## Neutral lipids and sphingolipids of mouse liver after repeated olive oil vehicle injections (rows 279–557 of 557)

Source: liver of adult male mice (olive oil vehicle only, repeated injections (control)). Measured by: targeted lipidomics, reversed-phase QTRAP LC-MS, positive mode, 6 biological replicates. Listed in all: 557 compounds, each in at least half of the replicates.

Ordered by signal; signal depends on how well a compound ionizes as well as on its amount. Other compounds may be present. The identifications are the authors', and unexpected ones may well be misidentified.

Rank,Compound
279,TG 18:1_33:0
280,TG 18:2_31:0
281,TG 16:1_34:4
282,TG 20:4_34:4
283,DG 18:0_18:1
284,TG 16:0_36:0
285,DG 14:0_18:2
286,TG 18:0_34:0
287,TG 20:0_32:3
288,TG 22:5_32:2
289,TG 18:0_40:7
290,CE 20:4
291,TG 22:5_34:0
292,TG 16:0_30:0
293,TG 16:0_34:5
294,DG 18:1_20:5
295,HexCer 18:1;O2/22:0
296,TG 22:6_33:1
297,CE 22:6
298,TG 16:0_28:2
299,TG 16:0_33:1
300,TG 20:2_34:3
301,TG 16:1_38:2
302,TG 18:2_31:1
303,TG 16:0_38:1
304,TG 20:3_32:1
305,TG 22:5_36:5
306,TG 14:0_36:5
307,DG 16:1_22:6
308,TG 18:3_38:4
309,TG 18:3_38:3
310,TG 16:0_42:7
311,TG 18:1_28:0
312,TG 16:1_32:3
313,TG 20:4_38:3
314,TG 14:0_32:2
315,TG 16:1_40:6
316,TG 16:1_30:1
317,TG 20:0_34:1
318,TG 14:0_32:1
319,DG 18:1_20:3
320,TG 16:1_35:2
321,TG 16:1_30:2
322,DG 18:2_20:3
323,CE 18:1
324,TG 18:2_33:3
325,TG 18:1_28:1
326,TG 18:2_37:1
327,TG 16:1_33:2
328,TG 20:3_36:1
329,TG 18:2_30:3
330,TG 18:2_26:0
331,TG 22:4_36:2
332,TG 16:0_40:3
333,TG 22:4_34:3
334,TG 18:2_35:0
335,TG 20:5_34:0
336,TG 18:0_38:3
337,SM 34:2;O2
338,DG 18:1_22:5
339,TG 20:0_36:2
340,TG 22:5_36:1
341,TG 18:0_32:2
342,TG 20:5_32:0
343,TG 16:0_40:2
344,TG 20:5_32:2
345,TG 16:1_30:0
346,DG 16:0_22:5
347,TG 16:1_35:3
348,TG 16:0_28:1
349,TG 20:4_33:2
350,TG 20:5_38:5
351,TG 14:0_38:5
352,TG 18:1_30:3
353,TG 14:0_38:6
354,TG 17:0_34:3
355,TG 18:3_33:2
356,TG 20:3_34:0
357,HexCer 18:1;O2/24:1
358,TG 22:5_38:6
359,Cer 18:1;O2/20:0
360,TG 20:3_32:0
361,DG 18:2_22:4
362,HexCer 18:1;O2/24:0
363,TG 20:4_38:2
364,DG 18:1_20:1
365,TG 16:0_37:1
366,TG 20:1_32:1
367,TG 18:3_30:0
368,TG 18:1_31:0
369,SM 33:1;O2
370,DG 16:0_18:0
371,TG 14:0_36:1
372,DG 20:0_20:0
373,TG 18:3_30:1
374,TG 20:4_36:0
375,DG 16:1_16:1
376,TG 16:0_40:4
377,TG 18:1_40:4
378,TG 14:0_32:0
379,TG 20:1_32:0
380,TG 20:2_32:1
381,TG 20:3_32:2
382,DG 16:1_20:4
383,TG 16:0_37:4
384,TG 18:2_38:8
385,TG 20:4_35:1
386,DG 14:0_18:1
387,TG 18:1_35:0
388,TG 18:1_32:4
389,TG 18:3_33:1
390,TG 16:1_35:1
391,TG 20:1_34:0
392,TG 18:0_34:4
393,TG 18:0_38:2
394,TG 18:1_40:2
395,TG 16:0_28:0
396,TG 18:0_38:7
397,TG 20:2_32:2
398,TG 14:0_34:0
399,TG 18:0_40:6
400,TG 18:1_37:1
401,TG 16:1_33:1
402,TG 18:1_28:2
403,TG 18:2_28:2
404,TG 16:0_42:6
405,TG 22:4_32:1
406,TG 20:1_32:2
407,TG 14:0_34:4
408,TG 16:0_33:3
409,TG 18:3_35:1
410,TG 22:4_32:0
411,TG 20:1_36:1
412,TG 20:2_32:0
413,TG 18:3_30:2
414,TG 20:4_30:1
415,DG 16:0_20:3
416,SM 43:2;2O
417,TG 18:1_31:1
418,MG 18:2
419,TG 20:4_30:2
420,DG 18:1_20:2
421,DG 18:1_22:4
422,TG 14:0_30:0
423,TG 20:4_33:1
424,TG 16:0_31:0
425,TG 18:2_29:0
426,TG 20:5_36:1
427,TG 18:1_37:4
428,TG 14:0_38:3
429,TG 14:0_38:4
430,TG 20:2_34:0
431,TG 18:1_26:0
432,TG 20:4_30:0
433,HexCer 18:1;O2/23:0
434,BMP 18:1_20:4
435,TG 16:0_33:0
436,DG 16:1_18:3
437,TG 20:3_38:5
438,TG 22:4_34:0
439,CE 18:3
440,TG 18:3_36:0
441,TG 16:1_28:0
442,TG 16:0_29:0
443,TG 16:0_31:1
444,DG 18:0_18:3
445,DG 16:0_20:5
446,CE 16:1
447,TG 22:5_38:5
448,TG 20:2_36:1
449,SM 18:1;O2/18:1
450,TG 18:2_24:0
451,TG 18:1_40:1
452,TG 22:4_30:0
453,TG 18:0_32:3
454,TG 17:0_36:1
455,TG 18:2_26:1
456,TG 14:0_32:3
457,DG 16:1_20:2
458,TG 14:0_30:1
459,TG 18:2_34:6
460,TG 16:0_26:1
461,SM 18:1;O2/14:0
462,TG 14:0_31:0
463,MG 18:1
464,TG 16:1_31:1
465,HexCer 18:1;O2/20:0
466,TG 14:0_38:2
467,TG 18:1_26:1
468,TG 20:4_28:0
469,TG 14:0_28:0
470,TG 17:0_32:0
471,TG 16:1_36:0
472,TG 16:1_28:1
473,TG 18:0_36:0
474,TG 14:0_30:2
475,TG 18:0_33:1
476,CE 20:0
477,TG 16:0_35:0
478,TG 16:0_26:0
479,TG 18:1_38:0
480,TG 18:0_35:1
481,TG 18:0_30:0
482,TG 18:3_28:0
483,BMP 18:1_22:6
484,TG 18:0_30:2
485,TG 16:0_40:1
486,DG 14:0_22:6
487,TG 14:0_33:2
488,BMP 18:2_18:2
489,DG 16:1_18:0
490,TG 17:0_32:1
491,TG 16:1_31:0
492,TG 20:0_32:1
493,Cer 18:1;O2/21:0
494,BMP 18:2_20:4
495,TG 16:0_36:7
496,TG 20:4_33:0
497,TG 17:0_34:0
498,MG 16:0
499,TG 14:0_35:2
500,TG 20:0_32:2
501,Cer 18:2;2O/16:0
502,TG 16:0_29:1
503,TG 16:1_33:0
504,TG 18:1_29:0
505,TG 18:0_30:1
506,TG 16:0_38:0
507,TG 17:0_32:2
508,TG 18:1_24:0
509,DG 16:1_20:0
510,TG 18:3_33:0
511,CE 20:5
512,TG 20:0_32:0
513,TG 18:1_29:1
514,DG 14:0_16:1
515,TG 14:0_33:1
516,Cer 18:1;O2/25:0
517,TG 17:0_30:0
518,TG 18:1_34:6
519,TG 16:0_24:0
520,TG 18:3_31:0
521,Cer 18:0;O2/16:0
522,CE 16:0
523,TG 20:1_30:0
524,TG 20:5_30:0
525,TG 20:4_31:0
526,TG 14:0_26:0
527,BMP 18:1_18:1
528,CE 22:4
529,TG 18:0_33:0
530,BMP 18:1_18:2
531,TG 18:1_27:0
532,TG 16:1_26:0
533,TG 14:0_28:1
534,TG 20:3_30:0
535,DG 14:0_20:4
536,DG 14:0_14:0
537,TG 14:0_35:1
538,TG 16:1_36:7
539,CE 22:5
540,TG 20:3_30:1
541,DG 14:0_18:3
542,TG 14:0_36:0
543,TG 20:2_30:0
544,Cer 18:0;O2/22:0
545,TG 18:0_28:0
546,CE 20:3
547,CE 18:0
548,24-Hydroxycholesterol
549,TG 17:0_30:1
550,TG 18:0_28:1
551,TG 18:0_26:0
552,MG 18:0
553,MG 16:1
554,BMP 18:2_22:6
555,CE 20:2
556,CE 20:1
557,Cer 18:1;O2/14:0